== Mus musculus Zfp51 – Zinc finger protein 51 [Q3U4L8] ==

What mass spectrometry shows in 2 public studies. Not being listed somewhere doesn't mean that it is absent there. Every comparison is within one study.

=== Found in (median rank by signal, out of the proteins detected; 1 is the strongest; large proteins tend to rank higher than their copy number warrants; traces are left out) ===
- IMG microglial cells; no. 3900 of 8300 (1 study)
- anterior presomitic mesoderm; no. 4900 of 7800 (1 study)
- somites; no. 5200 of 7800 (1 study)
- posterior presomitic mesoderm; no. 5200 of 7800 (1 study)